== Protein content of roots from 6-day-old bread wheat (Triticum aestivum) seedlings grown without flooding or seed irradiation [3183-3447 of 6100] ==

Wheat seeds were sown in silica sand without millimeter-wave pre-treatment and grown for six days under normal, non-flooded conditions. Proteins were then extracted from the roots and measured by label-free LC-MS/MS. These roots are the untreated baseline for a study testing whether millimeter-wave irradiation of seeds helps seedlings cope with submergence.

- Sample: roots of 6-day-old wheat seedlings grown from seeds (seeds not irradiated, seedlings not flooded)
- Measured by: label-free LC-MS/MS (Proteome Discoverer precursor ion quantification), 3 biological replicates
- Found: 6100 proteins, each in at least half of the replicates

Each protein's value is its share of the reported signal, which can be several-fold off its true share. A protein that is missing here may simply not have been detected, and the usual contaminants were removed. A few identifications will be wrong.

LOC123130481 (DNA-directed RNA polymerases I and III subunit RPAC1): 20 ppm; LOC123183266 (Carboxypeptidase): 20 ppm; A0A3B6IPI7 (NB-ARC domain-containing protein): 20 ppm; A0A3B5ZQJ8 (Glutathione transferase): 20 ppm; LOC123191463 (AIG1-type G domain-containing protein): 20 ppm; CAMPLR22A2D_LOCUS5848 (Exocyst subunit Exo70 family protein): 20 ppm; LOC123170069 (ADP-ribosylation factor 3): 20 ppm; LOC543499 (RuBisCO large subunit-binding protein subunit alpha, chloroplastic): 20 ppm; LOC123111946 (Aspartyl aminopeptidase): 20 ppm; LOC123116977 (ER membrane protein complex subunit 1): 20 ppm.
LOC123180596 (GDSL esterase/lipase LIP-4): 20 ppm; POD1 (L-ascorbate peroxidase): 20 ppm; LOC123044347 (WPP domain-containing protein): 20 ppm; TRAES_3BF128700050CFD_c1 (Uncharacterized protein): 20 ppm; LOC123093083 (Adenylyl-sulfate kinase): 20 ppm; LOC543169 (Proteasome subunit beta): 20 ppm; LOC123139862 (Acetate--CoA ligase): 20 ppm; LOC123104890 (MBD domain-containing protein): 20 ppm; LOC123105815 (4-coumarate--CoA ligase): 20 ppm; A0A3B6HR67 (Transmembrane 9 superfamily member): 20 ppm.
LOC123169184 (Abhydrolase_3 domain-containing protein): 20 ppm; LOC543302 (Puroindoline): 20 ppm; LOC123189284 (Protein TIC 40, chloroplastic): 20 ppm; LOC123179893 (ABC transporter D family member 1): 20 ppm; LOC123149240 (AAI domain-containing protein): 20 ppm; LOC123054188 (Alpha-L-fucosidase): 20 ppm; LOC123145108 (Mitochondrial import inner membrane translocase subunit): 20 ppm; LOC123179802 (Uncharacterized protein): 20 ppm; LOC123111834 (Protein kinase domain-containing protein): 20 ppm; LOC123114013 (NAD(P)-bd_dom domain-containing protein): 20 ppm.
LOC123186944 (VHS domain-containing protein): 20 ppm; LOC123128365 (AAA domain-containing protein): 20 ppm; LOC123148431 (Cytochrome P450 73A33): 20 ppm; LOC123099139 (Fe2OG dioxygenase domain-containing protein): 20 ppm; LOC123150831 (Leucine carboxyl methyltransferase 1 homolog): 20 ppm; LOC123113533 (Reticulon-like protein): 20 ppm; LOC123132129 (Prolyl endopeptidase): 20 ppm; A0A3B6LWF2 (Uncharacterized protein): 20 ppm; LOC123045010 (Uncharacterized protein): 20 ppm; LOC123128329 (Dihydrothymine dehydrogenase): 20 ppm.
CAMPLR22A2D_LOCUS5499 (Genome assembly, chromosome: II): 20 ppm; LOC123108484 (PRA1 family protein): 20 ppm; LOC123098245 (WD_REPEATS_REGION domain-containing protein): 20 ppm; A0A3B6C8H3 (SASA domain-containing protein): 19 ppm; LOC123077932 (aminodeoxychorismate lyase): 19 ppm; LOC100037577 (Fasciclin-like protein FLA15): 19 ppm; LOC123156775 (LIM zinc-binding domain-containing protein): 19 ppm; A0A3B6KHV8 (C3H1-type domain-containing protein): 19 ppm; LOC123145083 (Uncharacterized protein): 19 ppm; LOC123103695 (H15 domain-containing protein): 19 ppm.
LOC123136293 (PWWP domain-containing protein): 19 ppm; A0A3B6KM36 (UBX domain-containing protein): 19 ppm; A0A3B6KG55 (Chalcone-flavonone isomerase family protein): 19 ppm; LOC123188555 (Uncharacterized protein): 19 ppm; LOC123183114 (Uncharacterized protein): 19 ppm; LOC123078309 (J domain-containing protein): 19 ppm; CAMPLR22A2D_LOCUS1013 (Genome assembly, chromosome: II): 19 ppm; LOC123084903 (Uncharacterized protein): 19 ppm; LOC123068147 (Glycosyltransferase 2-like domain-containing protein): 19 ppm; LOC123166653 (Patatin): 19 ppm.
LOC123043531 (AMP deaminase): 19 ppm; LOC123181457 (Uncharacterized protein): 19 ppm; LOC123168783 (AAI domain-containing protein): 19 ppm; LOC780688 (Histone deacetylase): 19 ppm; LOC123189518 (Amine oxidase): 19 ppm; LOC123079053 (Peptidase M28 domain-containing protein): 19 ppm; LOC123092273 (HIT domain-containing protein): 19 ppm; LOC123188144 (hydroxycinnamoyl-CoA:5-hydroxyanthranilate N-hydroxycinnamoyltransferase): 19 ppm; LOC123097757 (CHCH domain-containing protein): 19 ppm; LOC123105344 (aldehyde oxidase): 19 ppm.
LOC123105951 (Peroxidase): 19 ppm; A0A3B6C847 (PLAT domain-containing protein): 19 ppm; LOC123127916 (Aquaporin): 19 ppm; LOC123147994 (Acid phosphatase): 19 ppm; LOC123099239 (Folylpolyglutamate synthase): 19 ppm; LOC123074451 (Uncharacterized protein): 19 ppm; LOC123045313 (Transket_pyr domain-containing protein): 19 ppm; LOC123181840 (Gal_mutarotas_2 domain-containing protein): 19 ppm; LOC123155967 (Uncharacterized protein): 19 ppm; LOC123135374 (HECT domain-containing protein): 19 ppm.
LOC123096365 (MORF/ORRM1/DAG-like MORF domain-containing protein): 19 ppm; LOC123051401 (Importin N-terminal domain-containing protein): 19 ppm; A0A3B6RMH3 (Uncharacterized protein): 19 ppm; LOC123187665 (30S ribosomal protein S9): 19 ppm; A0A3B5Y079 (Protein-methionine-S-oxide reductase): 19 ppm; LOC123159626 (Alba domain-containing protein): 19 ppm; LOC123153478 (Oxidored_FMN domain-containing protein): 19 ppm; LOC123060467 (Valyl-tRNA synthetase): 19 ppm; A0A3B6CEJ3 (Glucose-6-phosphate 1-epimerase): 19 ppm; LOC123189107 (Potassium transporter): 19 ppm.
LOC123078923 (Hydrolase_4 domain-containing protein): 19 ppm; LOC123183847 (Peroxin-14): 19 ppm; LOC123164375 (T-complex protein 1 subunit gamma): 19 ppm; LOC123132545 (Protein kinase domain-containing protein): 19 ppm; TRAES_3BF110900030CFD_c1 (FRIGIDA-like protein): 19 ppm; LOC123144162 (Phosphoglycerate kinase): 19 ppm; LOC123104198 (EF-hand domain-containing protein): 19 ppm; LOC123157456 (Aldedh domain-containing protein): 19 ppm; LOC123122331 (Endoglucanase): 19 ppm; LOC123114213 (Dipeptidylpeptidase IV N-terminal domain-containing protein): 19 ppm.
LOC123051302 (Lactoylglutathione lyase): 19 ppm; LOC123062322 (Glycerol-3-phosphate dehydrogenase): 19 ppm; LOC123041977 (NFACT-R_1 domain-containing protein): 18 ppm; LOC123092350 (Uncharacterized protein): 18 ppm; A0A3B6C167 (Condensin complex subunit 1): 18 ppm; A0A3B6NMZ4 (Uncharacterized protein): 18 ppm; LOC123149034 (Heat shock 70 kDa protein 16): 18 ppm; LOC123045872 (RBR-type E3 ubiquitin transferase): 18 ppm; LOC123136067 (UBA domain-containing protein): 18 ppm; LOC123071135 (EF-hand domain-containing protein): 18 ppm.
UBC4 (Ubiquitin-conjugating enzyme E2-23 kDa): 18 ppm; LOC123078149 (Rab proteins geranylgeranyltransferase component): 18 ppm; LOC123136589 (4-coumarate--CoA ligase): 18 ppm; LOC123128724 (Trehalose 6-phosphate phosphatase): 18 ppm; LOC123136114 (Chloride channel protein): 18 ppm; LOC123170489 (O-methyltransferase ZRP4): 18 ppm; LOC123063408 (Uncharacterized protein): 18 ppm; LOC123078472 (Uncharacterized protein): 18 ppm; LOC123112246 (Uncharacterized protein): 18 ppm; LOC123187903 (Uncharacterized protein): 18 ppm.
LOC123090827 (phospholipase A2): 18 ppm; LOC123062096 (DUF642 domain-containing protein): 18 ppm; A0A3B6RGZ0 (Serine/threonine-protein phosphatase 4 regulatory subunit 2): 18 ppm; LOC123123272 (Chloride channel protein): 18 ppm; LOC123110308 (SEC1 family transport protein SLY1): 18 ppm; LOC123150001 (WD_REPEATS_REGION domain-containing protein): 18 ppm; LOC123046162 (Coatomer subunit gamma): 18 ppm; LOC123135816 (Ribose-5-phosphate isomerase): 18 ppm; LOC123081042 (Uncharacterized protein): 18 ppm; LOC123059492 (Rab-GAP TBC domain-containing protein): 18 ppm.
LOC123144920 (Enoyl reductase (ER) domain-containing protein): 18 ppm; LOC123127367 (MFS domain-containing protein): 18 ppm; LOC123113281 (DUF3700 domain-containing protein): 18 ppm; LOC123189678 (Tudor domain-containing protein): 18 ppm; LOC123182923 (Phospholipase D): 18 ppm; LOC123164759 (Acetyltransferase component of pyruvate dehydrogenase complex): 18 ppm; LOC123166424 (Cystathionine beta-lyase, chloroplastic): 18 ppm; LOC123114123 (HYPK_UBA domain-containing protein): 18 ppm; LOC123062442 (tRNA-binding domain-containing protein): 18 ppm; LOC123102625 (Riboflavin synthase): 18 ppm.
LOC123099262 (Heat shock 70 kDa protein, mitochondrial): 18 ppm; LOC123156547 (AMP-binding domain-containing protein): 18 ppm; LOC123061751 (Protein kinase domain-containing protein): 18 ppm; LOC123104052 (SAM_MT_RSMB_NOP domain-containing protein): 18 ppm; LOC123119422 (O-fucosyltransferase family protein): 18 ppm; LOC123146371 (FRIGIDA-like protein): 18 ppm; LOC123165157 (Defective in cullin neddylation protein): 18 ppm; LOC123182282 (Protein GPR107): 18 ppm; LOC123106057 (Acid phosphatase): 18 ppm; LOC123131239 (RRM domain-containing protein): 18 ppm.
A0A3B6RGH6 (Importin N-terminal domain-containing protein): 18 ppm; CAMPLR22A2D_LOCUS3036 (GrpE protein homolog): 18 ppm; LOC123124592 (Tubulin-specific chaperone D): 18 ppm; LOC123168493 (Protein kinase domain-containing protein): 18 ppm; LOC123079456 (Uncharacterized protein): 18 ppm; A0A3B5ZYC2 (Uncharacterized protein): 18 ppm; A0A3B5YWK1 (DUF1618 domain-containing protein): 18 ppm; A0A3B6JGM7 (DUF7798 domain-containing protein): 18 ppm; A0A3B6SLN7 (Ferredoxin-like protein): 18 ppm; LOC123078556 (Uncharacterized protein): 18 ppm.
A0A3B5ZS60 (DUF1681 domain-containing protein): 18 ppm; LOC123043725 (UDP-glucuronate decarboxylase): 18 ppm; LOC123148757 (ENTH domain-containing protein): 18 ppm; LOC123167772 (Flavin-containing monooxygenase): 18 ppm; LOC123042845 (Uncharacterized protein): 18 ppm; LOC123087516 (non-specific serine/threonine protein kinase): 18 ppm; LOC123105040 (Str_synth domain-containing protein): 18 ppm; A0A3B6AZG5 (SOR_SNZ domain-containing protein): 18 ppm; LOC123188986 (Kinesin motor domain-containing protein): 18 ppm; A0A3B6ARL5 (Sulfotransferase): 18 ppm.
LOC123090900 (Calcium load-activated calcium channel): 18 ppm; LOC123040121 (Subtilisin-like protease): 18 ppm; LOC123077710 (Thioredoxin domain-containing protein): 17 ppm; LOC123102269 (AB hydrolase-1 domain-containing protein): 17 ppm; LOC123105597 (Peptidyl-prolyl cis-trans isomerase): 17 ppm; LOC123054987 (Fn3_like domain-containing protein): 17 ppm; LOC123191042 (Pyruvate kinase): 17 ppm; A0A3B5ZSY3 (PA domain-containing protein): 17 ppm; A0A3B6DGP0 (DNA primase large subunit): 17 ppm; AQP5 (Tonoplast intrinsic protein): 17 ppm.
LOC123136688 (Ribosomal_L12 domain-containing protein): 17 ppm; A0A3B6I246 (O-methyltransferase domain-containing protein): 17 ppm; LOC123148176 (EF-hand domain-containing protein): 17 ppm; LOC543354 (ABC transporter C family member 13): 17 ppm; LOC123145686 (tRNA_edit domain-containing protein): 17 ppm; LOC123139392 (Enhancer of mRNA-decapping protein 4 WD40 repeat region domain-containing protein): 17 ppm; LOC123111065 (L-ascorbate peroxidase): 17 ppm; LOC123142969 (Ubiquitin-like domain-containing protein): 17 ppm; LOC123182997 (Esterase): 17 ppm; LOC123142643 (Uncharacterized protein): 17 ppm.
LOC123131670 (TMPIT-like protein): 17 ppm; LOC123188753 (Uncharacterized protein): 17 ppm; LOC123070020 (Protein arginine methyltransferase NDUFAF7): 17 ppm; LOC123189649 (6,7-dimethyl-8-ribityllumazine synthase): 17 ppm; WSZ1c (Serpin-Z1C): 17 ppm; HAK1-B (Potassium transporter): 17 ppm; LOC123160310 (Factor of DNA methylation 1-5/IDN2 domain-containing protein): 17 ppm; LOC123136851 (Aldo_ket_red domain-containing protein): 17 ppm; A0A3B6NRI6 (Pentacotripeptide-repeat region of PRORP domain-containing protein): 17 ppm; LOC123078365 (Xpo1 domain-containing protein): 17 ppm.
LOC123098805 (N-acetyltransferase domain-containing protein): 17 ppm; LOC123105647 (Leuk-A4-hydro_C domain-containing protein): 17 ppm; LOC123136979 (hydroperoxide dehydratase): 17 ppm; LOC123143437 (Large ribosomal subunit protein uL4m): 17 ppm; LOC123111058 (AAA domain-containing protein): 17 ppm; LOC123169782 (MSP domain-containing protein): 17 ppm; A0A481S1I8 (Putative glutathione S-transferase GSTU6): 17 ppm; LOC123054633 (Aminomethyltransferase): 17 ppm; LOC123043469 (Amine oxidase): 17 ppm; LOC123095718 (Uncharacterized protein): 17 ppm.
LOC123055958 (Beta-hexosaminidase): 17 ppm; LOC123111833 (TLC domain-containing protein): 17 ppm; LOC123166239 (protein disulfide-isomerase): 17 ppm; A0A3B6QM83 (Transmembrane 9 superfamily member): 17 ppm; LOC123069702 (DUF1296 domain-containing protein): 17 ppm; LOC123137827 (MHD domain-containing protein): 17 ppm; CAMPLR22A2D_LOCUS4379 (Ubiquinol oxidase): 17 ppm; LOC123180955 (Midasin): 17 ppm; LOC123060714 (Vacuolar ATP synthase subunit E): 17 ppm; AGP-S (Glucose-1-phosphate adenylyltransferase small subunit, chloroplastic/amyloplastic): 17 ppm.
LOC123150196 (Protein-tyrosine-phosphatase): 17 ppm; LOC123044381 (SUMO-activating enzyme subunit): 17 ppm; LOC123136137 (Uncharacterized protein): 17 ppm; LOC123087762 (Galactose oxidase/kelch repeat superfamily protein): 17 ppm; pdil3-1 (Protein disulfide isomerase family protein 3-1 alfa): 17 ppm; LOC123113717 (40S ribosomal protein S15): 17 ppm; LOC123041008 (NADH-ubiquinone reductase complex 1 MLRQ subunit): 17 ppm; A0A3B6PR53 (ZAC): 17 ppm; LOC123170387 (PA domain-containing protein): 17 ppm; LOC123069020 (IAA-alanine resistance protein 1): 17 ppm.
A0A3B6EJE8 (Zinc protease PQQL-like): 17 ppm; A0A3B6EIL9 (Hydrolase_4 domain-containing protein): 17 ppm; CAMPLR22A2D_LOCUS2611 (Genome assembly, chromosome: II): 17 ppm; A0A3B6C770 (Subtilisin-like protease): 17 ppm; CAMPLR22A2D_LOCUS3382 (Genome assembly, chromosome: II): 17 ppm; Gli-1 (Delta gliadin-B1): 17 ppm; LOC123111708 (UBC core domain-containing protein): 17 ppm; LOC123090859 (Protein kinase domain-containing protein): 17 ppm; LOC123135192 (PH domain-containing protein): 17 ppm; LOC123055010 (MICOS complex subunit MIC60): 17 ppm.
MBF1 (Genome assembly, chromosome: II): 17 ppm; LOC123097408 (W2 domain-containing protein): 17 ppm; LOC123179747 (Peroxin-14): 17 ppm; LOC123038947 (HECT domain-containing protein): 17 ppm; LOC123190027 (4HBT domain-containing protein): 17 ppm; LOC123120214 (Riboflavin kinase): 17 ppm; LOC123186703 (Peroxidase): 17 ppm; LOC123077768 (Mannosyltransferase): 17 ppm; A0A3B6D594 (Amidase domain-containing protein): 17 ppm; LOC123098113 (Protein OBERON 3): 17 ppm.
A0A3B5ZPC9 (Outer envelope pore protein 16, chloroplastic): 17 ppm; LOC123137985 (Thioredoxin reductase): 17 ppm; LOC123124804 (Copper transporter): 17 ppm; TRAES_3BF085400040CFD_c1 (Ubiquitin carboxyl-terminal hydrolase): 17 ppm; LOC123062616 (S5 DRBM domain-containing protein): 17 ppm; LOC123152608 (Glycosyltransferase): 17 ppm; LOC123112759 (ATPase): 17 ppm; LOC123042893 (Peroxidase): 17 ppm; LOC123138009 (Clu domain-containing protein): 17 ppm; LOC123159964 (AAI domain-containing protein): 17 ppm.
LOC123107795 (DUF4005 domain-containing protein): 17 ppm; LOC123052201 (Sacchrp_dh_NADP domain-containing protein): 17 ppm; LOC123180655 (DUF1421 domain-containing protein): 16 ppm; LOC123103186 (WD_REPEATS_REGION domain-containing protein): 16 ppm; LOC123080391 (Coiled-coil domain-containing protein SCD2): 16 ppm.